Title: Canis lupus BLVRB (Biliverdin reductase B) [E2QVU9]

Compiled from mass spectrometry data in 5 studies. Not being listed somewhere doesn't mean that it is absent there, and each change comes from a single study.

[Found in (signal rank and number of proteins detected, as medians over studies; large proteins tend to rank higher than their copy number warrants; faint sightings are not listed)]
- mammary tumor; no. 95 of 2000 (1 study)
- endothelial colony-forming cells; no. 710 of 7200 (1 study)
- SI-6 cells (Canis lupus familiaris with Influenza A virus); no. 390 of 1300 (1 study)
- MDCK cells (Canis lupus familiaris with Influenza A virus); no. 450 of 1300 (1 study)
- cerebrospinal fluid; no. 700 of 1000 (1 study)

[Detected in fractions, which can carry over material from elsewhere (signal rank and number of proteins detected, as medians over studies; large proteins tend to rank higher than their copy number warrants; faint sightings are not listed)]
- proximal colon, mucus; no. 670 of 3200 (1 study)
- distal colon, mucus; no. 830 of 3600 (1 study)